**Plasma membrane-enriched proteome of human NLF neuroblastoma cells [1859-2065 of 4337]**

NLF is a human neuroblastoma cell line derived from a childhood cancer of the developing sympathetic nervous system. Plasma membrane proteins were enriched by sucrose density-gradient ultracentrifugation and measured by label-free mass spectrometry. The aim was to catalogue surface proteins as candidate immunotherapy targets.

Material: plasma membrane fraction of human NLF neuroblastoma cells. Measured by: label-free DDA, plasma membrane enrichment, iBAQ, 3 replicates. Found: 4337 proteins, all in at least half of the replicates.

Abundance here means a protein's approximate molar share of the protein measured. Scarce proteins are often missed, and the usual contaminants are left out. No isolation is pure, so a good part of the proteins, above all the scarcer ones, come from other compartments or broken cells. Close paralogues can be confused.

Protein NipSnap homolog 1 (NIPSNAP1) [Q9BPW8]: 35 ppm, known location: mitochondrion
Mitochondrial dicarboxylate carrier (SLC25A10) [Q9UBX3]: 35 ppm, known location: mitochondrion
Hexokinase-1 (HK1) [P19367]: 35 ppm, known location: mitochondrion and cytoplasm
GPI-anchor transamidase component GPAA1 (GPAA1) [O43292]: 34 ppm, known location: endoplasmic reticulum
USP6 N-terminal-like protein (USP6NL) [Q92738]: 34 ppm, known location: Golgi and cytoplasmic vesicle
Leucine-rich PPR motif-containing protein, mitochondrial (LRPPRC) [P42704]: 34 ppm, known location: mitochondrion and nucleus
SLC35A4 upstream open reading frame protein (SLC35A4) [L0R6Q1]: 34 ppm, known location: mitochondrion
Cell cycle and apoptosis regulator protein 2 (CCAR2) [Q8N163]: 34 ppm, known location: nucleus and cytoplasm
Putative lipid scramblase CLPTM1 (CLPTM1) [O96005]: 34 ppm, known location: membrane
ELAV-like protein 3 (ELAVL3) [Q14576]: 34 ppm
Eukaryotic peptide chain release factor GTP-binding subunit ERF3A (GSPT1) [P15170]: 34 ppm
NADH-ubiquinone oxidoreductase chain 5 (MT-ND5) [P03915]: 34 ppm, known location: mitochondrion
Polypeptide N-acetylgalactosaminyltransferase 16 (GALNT16) [Q8N428]: 34 ppm, known location: Golgi
Chondroitin sulfate proteoglycan 4 (CSPG4) [Q6UVK1]: 34 ppm, known location: cell membrane and apical cell membrane
Mitochondrial glutamate carrier 1 (SLC25A22) [Q9H936]: 34 ppm, known location: mitochondrion
Condensin complex subunit 3 (NCAPG) [Q9BPX3]: 34 ppm, known location: nucleus and cytoplasm
Cytospin-B (SPECC1) [Q5M775]: 34 ppm, known location: nucleus and membrane
Phospholipid-transporting ATPase ABCA3 (ABCA3) [Q99758]: 34 ppm, known location: endosome and multivesicular body membrane
Thioredoxin-related transmembrane protein 4 (TMX4) [Q9H1E5]: 34 ppm, known location: nucleus and endoplasmic reticulum
Serine/threonine-protein phosphatase 2A 55 kDa regulatory subunit B alpha isoform (PPP2R2A) [P63151]: 34 ppm
Clathrin light chain B (CLTB) [P09497]: 33 ppm, known location: cytoplasmic vesicle membrane and membrane
Rab-like protein 3 (RABL3) [Q5HYI8]: 33 ppm
Nuclear pore membrane glycoprotein 210 (NUP210) [Q8TEM1]: 33 ppm, known location: nucleus and nuclear pore complex
Peptidyl-prolyl cis-trans isomerase D (PPID) [Q08752]: 33 ppm, known location: cytoplasm and nucleus
UDP-galactose translocator (SLC35A2) [P78381]: 33 ppm, known location: endoplasmic reticulum and Golgi
Tetraspanin-31 (TSPAN31) [Q12999]: 33 ppm, known location: membrane
Signal transducing adapter molecule 1 (STAM) [Q92783]: 33 ppm, known location: cytoplasm and early endosome membrane
Stromal interaction molecule 1 (STIM1) [Q13586]: 33 ppm, known location: cell membrane and endoplasmic reticulum
Sorting nexin-3 (SNX3) [O60493]: 33 ppm, known location: early endosome and cytoplasmic vesicle
UbiA prenyltransferase domain-containing protein 1 (UBIAD1) [Q9Y5Z9]: 33 ppm, known location: endoplasmic reticulum and Golgi
Calcitonin gene-related peptide type 1 receptor (CALCRL) [Q16602]: 33 ppm, known location: cell membrane
U2 small nuclear ribonucleoprotein A' (SNRPA1) [P09661]: 33 ppm, known location: nucleus
Thiamine transporter 2 (SLC19A3) [Q9BZV2]: 33 ppm, known location: membrane
Echinoderm microtubule-associated protein-like 4 (EML4) [Q9HC35]: 33 ppm, known location: cytoplasm and cytoskeleton
Transmembrane protein 126A (TMEM126A) [Q9H061]: 33 ppm, known location: mitochondrion
Voltage-dependent calcium channel beta subunit-associated regulatory protein (CBARP) [Q8N350]: 33 ppm, known location: cytoplasmic vesicle and secretory vesicle
NPC intracellular cholesterol transporter 2 (NPC2) [P61916]: 33 ppm, known location: secreted and endoplasmic reticulum
Solute carrier family 15 member 4 (SLC15A4) [Q8N697]: 33 ppm, known location: lysosome and endosome membrane
Roundabout homolog 1 (ROBO1) [Q9Y6N7]: 32 ppm, known location: cell membrane and cell projection
Melanoma-associated antigen 10 (MAGEA10) [P43363]: 32 ppm, known location: nucleus
Dynamin-2 (DNM2) [P50570]: 32 ppm, known location: cytoplasm and cytoskeleton
Protein CASP (CUX1) [Q13948]: 32 ppm, known location: Golgi
Heparan-alpha-glucosaminide N-acetyltransferase (HGSNAT) [Q68CP4]: 32 ppm, known location: lysosome
Ubiquitin-like modifier-activating enzyme 5 (UBA5) [Q9GZZ9]: 32 ppm, known location: cytoplasm and nucleus
Tubulin beta-6 chain (TUBB6) [Q9BUF5]: 32 ppm, known location: cytoplasm and cytoskeleton
COP9 signalosome complex subunit 3 (COPS3) [Q9UNS2]: 32 ppm, known location: cytoplasm and nucleus
Small glutamine-rich tetratricopeptide repeat-containing protein alpha (SGTA) [O43765]: 32 ppm, known location: cytoplasm and nucleus
U6 snRNA-associated Sm-like protein LSm8 (LSM8) [O95777]: 32 ppm, known location: nucleus
DAZ-associated protein 1 (DAZAP1) [Q96EP5]: 32 ppm, known location: cytoplasm and nucleus
NEDD4 family-interacting protein 1 (NDFIP1) [Q9BT67]: 32 ppm, known location: endosome membrane and Golgi
Ubiquinol-cytochrome c reductase complex assembly factor 2 (UQCC2) [Q9BRT2]: 32 ppm, known location: mitochondrion
Epidermal growth factor receptor substrate 15-like 1 (EPS15L1) [Q9UBC2]: 32 ppm, known location: cell membrane and nucleus
Palmitoyltransferase ZDHHC5 (ZDHHC5) [Q9C0B5]: 32 ppm, known location: cell membrane and synapse
Multiple inositol polyphosphate phosphatase 1 (MINPP1) [Q9UNW1]: 32 ppm, known location: endoplasmic reticulum and secreted
Nuclear pore complex protein Nup205 (NUP205) [Q92621]: 32 ppm, known location: nucleus and nuclear pore complex
Plasma membrane ascorbate-dependent reductase CYBRD1 (CYBRD1) [Q53TN4]: 32 ppm, known location: cell membrane and apical cell membrane
UDP-N-acetylglucosamine--dolichyl-phosphate N-acetylglucosaminephosphotransferase (DPAGT1) [Q9H3H5]: 32 ppm, known location: endoplasmic reticulum
Mitochondrial inner membrane protein OXA1L (OXA1L) [Q15070]: 32 ppm, known location: mitochondrion
Apoptosis regulator BAX (BAX) [Q07812]: 32 ppm, known location: mitochondrion and cytoplasm
Reticulon-1 (RTN1) [Q16799]: 32 ppm, known location: endoplasmic reticulum and Golgi
Melanoma-associated antigen D2 (MAGED2) [Q9UNF1]: 32 ppm
dCTP pyrophosphatase 1 (DCTPP1) [Q9H773]: 32 ppm, known location: mitochondrion and nucleus
Platelet-activating factor acetylhydrolase IB subunit beta (PAFAH1B1) [P43034]: 32 ppm, known location: cytoplasm and cytoskeleton
V-type proton ATPase subunit G 2 (ATP6V1G2) [O95670]: 32 ppm, known location: melanosome and cytoplasmic vesicle
Aladin (AAAS) [Q9NRG9]: 31 ppm, known location: nucleus and nuclear pore complex
Ribosome-binding protein 1 (RRBP1) [Q9P2E9]: 31 ppm, known location: endoplasmic reticulum
Large ribosomal subunit protein uL16m (MRPL16) [Q9NX20]: 31 ppm, known location: mitochondrion
CB1 cannabinoid receptor-interacting protein 1 (CNRIP1) [Q96F85]: 31 ppm
Protein NCBP2AS2 (NCBP2AS2) [Q69YL0]: 31 ppm
Ubiquitin carboxyl-terminal hydrolase 39 (USP39) [Q53GS9]: 31 ppm, known location: nucleus
Stearoyl-CoA desaturase 5 (SCD5) [Q86SK9]: 31 ppm, known location: endoplasmic reticulum
Kin of IRRE-like protein 1 (KIRREL1) [Q96J84]: 31 ppm, known location: cell membrane
Renin receptor (ATP6AP2) [O75787]: 31 ppm, known location: endoplasmic reticulum and lysosome
Protein arginine N-methyltransferase 5 (PRMT5) [O14744]: 31 ppm, known location: cytoplasm and nucleus
Polyribonucleotide nucleotidyltransferase 1, mitochondrial (PNPT1) [Q8TCS8]: 31 ppm, known location: cytoplasm and mitochondrion
Vezatin (VEZT) [Q9HBM0]: 31 ppm, known location: cell membrane and cell projection
Beta-1,4-glucuronyltransferase 1 (B4GAT1) [O43505]: 31 ppm, known location: Golgi
Coatomer subunit alpha (COPA) [P53621]: 31 ppm, known location: cytoplasm and Golgi
Ras-related protein Rab-12 (RAB12) [Q6IQ22]: 31 ppm, known location: recycling endosome membrane and lysosome
MICOS complex subunit MIC27 (APOOL) [Q6UXV4]: 31 ppm, known location: mitochondrion
ATP-dependent 6-phosphofructokinase, muscle type (PFKM) [P08237]: 31 ppm, known location: cytoplasm
Regulator of G-protein signaling 4 (RGS4) [P49798]: 31 ppm
Armadillo repeat-containing X-linked protein 3 (ARMCX3) [Q9UH62]: 31 ppm, known location: mitochondrion and cytoplasm
NBAS subunit of NRZ tethering complex (NBAS) [A2RRP1]: 31 ppm, known location: cytoplasm and endoplasmic reticulum
Protein transport protein Sec23A (SEC23A) [Q15436]: 31 ppm, known location: cytoplasmic vesicle and copii-coated vesicle membrane
Palmitoyltransferase ZDHHC4 (ZDHHC4) [Q9NPG8]: 31 ppm, known location: endoplasmic reticulum and Golgi
Delta(24)-sterol reductase (DHCR24) [Q15392]: 31 ppm, known location: endoplasmic reticulum and Golgi
Chromodomain-helicase-DNA-binding protein 4 (CHD4) [Q14839]: 30 ppm, known location: nucleus and cytoplasm
Transmembrane protein 51 (TMEM51) [Q9NW97]: 30 ppm, known location: membrane
Progranulin (GRN) [P28799]: 30 ppm, known location: secreted and lysosome
Structural maintenance of chromosomes protein 2 (SMC2) [O95347]: 30 ppm, known location: nucleus and cytoplasm
Actin-binding LIM protein 1 (ABLIM1) [O14639]: 30 ppm, known location: cytoplasm and cytoskeleton
Nicastrin (NCSTN) [Q92542]: 30 ppm, known location: membrane and cytoplasmic vesicle membrane
26S proteasome non-ATPase regulatory subunit 14 (PSMD14) [O00487]: 30 ppm
Ceramide synthase 6 (CERS6) [Q6ZMG9]: 30 ppm, known location: endoplasmic reticulum
Dual specificity mitogen-activated protein kinase kinase 2 (MAP2K2) [P36507]: 30 ppm, known location: cytoplasm and membrane
Glutaredoxin-3 (GLRX3) [O76003]: 30 ppm, known location: cytoplasm and cytosol
Splicing factor 3A subunit 1 (SF3A1) [Q15459]: 30 ppm, known location: nucleus
Prolyl 3-hydroxylase 1 (P3H1) [Q32P28]: 30 ppm, known location: endoplasmic reticulum and secreted
Fumarate hydratase, mitochondrial (FH) [P07954]: 30 ppm, known location: mitochondrion and cytoplasm
SLAIN motif-containing protein 2 (SLAIN2) [Q9P270]: 30 ppm, known location: cytoplasm and cytoskeleton
Stromal interaction molecule 2 (STIM2) [Q9P246]: 30 ppm, known location: endoplasmic reticulum
Metal transporter CNNM3 (CNNM3) [Q8NE01]: 30 ppm, known location: cell membrane
RNA-binding protein EWS (EWSR1) [Q01844]: 30 ppm, known location: nucleus and cytoplasm
Transformer-2 protein homolog beta (TRA2B) [P62995]: 30 ppm, known location: nucleus
Galectin-3-binding protein (LGALS3BP) [Q08380]: 30 ppm, known location: secreted and extracellular space
Erbin (ERBIN) [Q96RT1]: 30 ppm, known location: cell junction and hemidesmosome
Acyl-protein thioesterase 1 (LYPLA1) [O75608]: 30 ppm, known location: cytoplasm and cell membrane
Disintegrin and metalloproteinase domain-containing protein 22 (ADAM22) [Q9P0K1]: 30 ppm, known location: cell membrane and cell projection
Choline/ethanolamine transporter FLVCR1 (FLVCR1) [Q9Y5Y0]: 30 ppm, known location: cell membrane and mitochondrion
NAD(+) hydrolase SARM1 (SARM1) [Q6SZW1]: 29 ppm, known location: cytoplasm and cell projection
Eukaryotic translation initiation factor 1A, Y-chromosomal (EIF1AY) [O14602]: 29 ppm, known location: cytoplasm
D-dopachrome decarboxylase (DDT/DDTL) [P30046]: 29 ppm, known location: cytoplasm
Protein orai-2 (ORAI2) [Q96SN7]: 29 ppm, known location: cell membrane
Semaphorin-4C (SEMA4C) [Q9C0C4]: 29 ppm, known location: postsynaptic density membrane and cytoplasmic vesicle
DNA damage-regulated autophagy modulator protein 2 (DRAM2) [Q6UX65]: 29 ppm, known location: lysosome and photoreceptor inner segment
Alpha-N-acetylgalactosaminidase (NAGA) [P17050]: 29 ppm, known location: lysosome
Polypeptide N-acetylgalactosaminyltransferase 6 (GALNT6) [Q8NCL4]: 29 ppm, known location: Golgi
Cytochrome b-245 chaperone 1 (CYBC1) [Q9BQA9]: 29 ppm, known location: endoplasmic reticulum
Serine/threonine-protein kinase 26 (STK26) [Q9P289]: 29 ppm, known location: cytoplasm and Golgi
Toll-interacting protein (TOLLIP) [Q9H0E2]: 29 ppm, known location: cytoplasm and endosome
Transcription factor BTF3 homolog 4 (BTF3L4) [Q96K17]: 29 ppm
Dolichyl pyrophosphate Glc1Man9GlcNAc2 alpha-1,3-glucosyltransferase (ALG8) [Q9BVK2]: 29 ppm, known location: endoplasmic reticulum
Protein ABHD13 (ABHD13) [Q7L211]: 29 ppm, known location: membrane
Large ribosomal subunit protein uL11m (MRPL11) [Q9Y3B7]: 29 ppm, known location: mitochondrion
CLIP-associating protein 1 (CLASP1) [Q7Z460]: 29 ppm, known location: cytoplasm and cytoskeleton
CAAX prenyl protease 2 (RCE1) [Q9Y256]: 29 ppm, known location: endoplasmic reticulum
Transmembrane protein 132A (TMEM132A) [Q24JP5]: 29 ppm, known location: Golgi and endoplasmic reticulum
Alpha-N-acetylgalactosaminide alpha-2,6-sialyltransferase 3 (ST6GALNAC3) [Q8NDV1]: 29 ppm, known location: Golgi
H(+)/Cl(-) exchange transporter 6 (CLCN6) [P51797]: 29 ppm, known location: late endosome membrane
Carbonyl reductase [NADPH] 1 (CBR1) [P16152]: 29 ppm, known location: cytoplasm
Serine/threonine-protein kinase 16 (STK16) [O75716]: 29 ppm, known location: cytoplasm and perinuclear region
Collagen alpha-1(VI) chain (COL6A1) [P12109]: 29 ppm, known location: secreted and extracellular space
Ras-related protein Rab-39A (RAB39A) [Q14964]: 29 ppm, known location: cell membrane and cytoplasmic vesicle
Coiled-coil-helix-coiled-coil-helix domain-containing protein 5 (CHCHD5) [Q9BSY4]: 29 ppm, known location: mitochondrion
Nucleoporin NDC1 (NDC1) [Q9BTX1]: 29 ppm, known location: nucleus and nuclear pore complex
Striatin (STRN) [O43815]: 28 ppm, known location: cytoplasm and membrane
Plakophilin-4 (PKP4) [Q99569]: 28 ppm, known location: cell junction and desmosome
Neutral cholesterol ester hydrolase 1 (NCEH1) [Q6PIU2]: 28 ppm, known location: cell membrane and microsome
Phospholipid-transporting ATPase IF (ATP11B) [Q9Y2G3]: 28 ppm, known location: recycling endosome membrane and early endosome
Phostensin (PPP1R18) [Q6NYC8]: 28 ppm, known location: cytoplasm and cytoskeleton
SH3 domain-binding protein 4 (SH3BP4) [Q9P0V3]: 28 ppm, known location: membrane and clathrin-coated pit
DNA-directed RNA polymerases I and III subunit RPAC1 (POLR1C) [O15160]: 28 ppm, known location: nucleus and nucleolus
Small nuclear ribonucleoprotein Sm D3 (SNRPD3) [P62318]: 28 ppm, known location: cytoplasm and cytosol
Cullin-3 (CUL3) [Q13618]: 28 ppm, known location: nucleus and Golgi
Monocarboxylate transporter 4 (SLC16A3) [O15427]: 28 ppm, known location: cell membrane and basolateral cell membrane
Osteopetrosis-associated transmembrane protein 1 (OSTM1) [Q86WC4]: 28 ppm, known location: lysosome
Laminin subunit gamma-1 (LAMC1) [P11047]: 28 ppm, known location: secreted and extracellular space
SUN domain-containing protein 1 (SUN1) [O94901]: 28 ppm, known location: nucleus
Eukaryotic translation initiation factor 4E (EIF4E) [P06730]: 28 ppm, known location: cytoplasm and p-body
AP-3 complex subunit sigma-1 (AP3S1) [Q92572]: 28 ppm, known location: Golgi and cytoplasmic vesicle membrane
Gamma-adducin (ADD3) [Q9UEY8]: 28 ppm, known location: cytoplasm and cytoskeleton
Equilibrative nucleoside transporter 3 (SLC29A3) [Q9BZD2]: 28 ppm, known location: lysosome and late endosome membrane
Pre-mRNA-processing factor 6 (PRPF6) [O94906]: 28 ppm, known location: nucleus and nucleoplasm
Thioredoxin-dependent peroxide reductase, mitochondrial (PRDX3) [P30048]: 28 ppm, known location: mitochondrion and cytoplasm
Tax1-binding protein 1 (TAX1BP1) [Q86VP1]: 28 ppm, known location: cytoplasm and mitochondrion
Ras-related protein Rab-11B (RAB11B) [Q15907]: 28 ppm, known location: recycling endosome membrane and cytoplasmic vesicle
Large ribosomal subunit protein uL24m (MRPL24) [Q96A35]: 28 ppm, known location: mitochondrion
Calcium-transporting ATPase type 2C member 1 (ATP2C1) [P98194]: 28 ppm, known location: Golgi
26S proteasome regulatory subunit 6B (PSMC4) [P43686]: 28 ppm, known location: cytoplasm and nucleus
NADH dehydrogenase [ubiquinone] 1 beta subcomplex subunit 7 (NDUFB7) [P17568]: 28 ppm, known location: mitochondrion
Leptin receptor gene-related protein (LEPROT) [O15243]: 28 ppm, known location: Golgi and endosome membrane
Hsp70-binding protein 1 (HSPBP1) [Q9NZL4]: 28 ppm
Actin-binding protein WASF1 (WASF1) [Q92558]: 28 ppm, known location: cytoplasm and cytoskeleton
Collagen alpha-1(XIV) chain (COL14A1) [Q05707]: 28 ppm, known location: secreted and extracellular space
Luc7-like protein 3 (LUC7L3) [O95232]: 28 ppm, known location: nucleus
Syntaxin-3 (STX3) [Q13277]: 28 ppm, known location: apical cell membrane and nucleus
NAD(P)H dehydrogenase [quinone] 1 (NQO1) [P15559]: 27 ppm, known location: cytoplasm and cytosol
Eukaryotic translation initiation factor 3 subunit A (EIF3A) [Q14152]: 27 ppm, known location: cytoplasm
Protein O-mannosyl-transferase TMTC3 (TMTC3) [Q6ZXV5]: 27 ppm, known location: membrane and endoplasmic reticulum
Protein O-glucosyltransferase 2 (POGLUT2) [Q6UW63]: 27 ppm, known location: endoplasmic reticulum
Limb region 1 protein homolog (LMBR1) [Q8WVP7]: 27 ppm, known location: membrane
Peptidyl-prolyl cis-trans isomerase H (PPIH) [O43447]: 27 ppm, known location: nucleus and cytoplasm
Vacuolar protein sorting-associated protein 37C (VPS37C) [A5D8V6]: 27 ppm, known location: late endosome membrane
eIF-2-alpha kinase GCN2 (EIF2AK4) [Q9P2K8]: 27 ppm, known location: cytoplasm
Adenylate cyclase type 3 (ADCY3) [O60266]: 27 ppm, known location: cell membrane and cytoplasm
Transmembrane protein 119 (TMEM119) [Q4V9L6]: 27 ppm, known location: cell membrane and cytoplasm
Derlin-1 (DERL1) [Q9BUN8]: 27 ppm, known location: endoplasmic reticulum
D-aminoacyl-tRNA deacylase 1 (DTD1) [Q8TEA8]: 27 ppm, known location: nucleus and cytoplasm
Pinin (PNN) [Q9H307]: 27 ppm, known location: nucleus and cell junction
G-protein-signaling modulator 1 (GPSM1) [Q86YR5]: 27 ppm, known location: cytoplasm and cytosol
Aldo-keto reductase family 1 member B1 (AKR1B1) [P15121]: 27 ppm, known location: cytoplasm
SWI/SNF-related matrix-associated actin-dependent regulator of chromatin subfamily A member 5 (SMARCA5) [O60264]: 27 ppm, known location: nucleus and chromosome
Ankyrin repeat domain-containing protein 46 (ANKRD46) [Q86W74]: 27 ppm, known location: membrane
Guanine nucleotide-binding protein G(z) subunit alpha (GNAZ) [P19086]: 27 ppm, known location: membrane
Arf-GAP domain and FG repeat-containing protein 1 (AGFG1) [P52594]: 27 ppm, known location: nucleus and cytoplasmic vesicle
Lysophospholipid acyltransferase LPCAT4 (LPCAT4) [Q643R3]: 27 ppm, known location: endoplasmic reticulum
Squalene synthase (FDFT1) [P37268]: 27 ppm, known location: endoplasmic reticulum
BH3-interacting domain death agonist (BID) [P55957]: 27 ppm, known location: cytoplasm and mitochondrion
E3 ubiquitin-protein ligase synoviolin (SYVN1) [Q86TM6]: 27 ppm, known location: endoplasmic reticulum
Dol-P-Man:Man(5)GlcNAc(2)-PP-Dol alpha-1,3-mannosyltransferase (ALG3) [Q92685]: 27 ppm, known location: endoplasmic reticulum
Cell division cycle-associated protein 3 (CDCA3) [Q99618]: 27 ppm, known location: cytoplasm and cytosol
KxDL motif-containing protein 1 (KXD1) [Q9BQD3]: 27 ppm, known location: lysosome
Stalled ribosome sensor GCN1 (GCN1) [Q92616]: 27 ppm, known location: cytoplasm
Signal transducing adapter molecule 2 (STAM2) [O75886]: 27 ppm, known location: cytoplasm and early endosome membrane
Man(5)GlcNAc(2)-PP-dolichol translocation protein RFT1 (RFT1) [Q96AA3]: 27 ppm, known location: endoplasmic reticulum
Protein C-mannosyl-transferase DPY19L3 (DPY19L3) [Q6ZPD9]: 27 ppm, known location: endoplasmic reticulum
Contactin-associated protein 1 (CNTNAP1) [P78357]: 27 ppm, known location: membrane and cell junction
Protein phosphatase 1 regulatory subunit 14B (PPP1R14B) [Q96C90]: 27 ppm, known location: cytoplasm
EH domain-containing protein 4 (EHD4) [Q9H223]: 26 ppm, known location: early endosome membrane and recycling endosome membrane
Nurim (NRM) [Q8IXM6]: 26 ppm, known location: nucleus
Putative heat shock protein HSP 90-beta 4 (HSP90AB4P) [Q58FF6]: 26 ppm, known location: cytoplasm
Kinesin-like protein KIF26B (KIF26B) [Q2KJY2]: 26 ppm, known location: cytoplasm and cytoskeleton
Cholinesterase (BCHE) [P06276]: 26 ppm, known location: secreted
Tetratricopeptide repeat protein 7B (TTC7B) [Q86TV6]: 26 ppm, known location: cytoplasm and cytosol
Proteasomal ubiquitin receptor ADRM1 (ADRM1) [Q16186]: 26 ppm, known location: cytoplasm and nucleus
Transmembrane protein 181 (TMEM181) [Q9P2C4]: 26 ppm, known location: membrane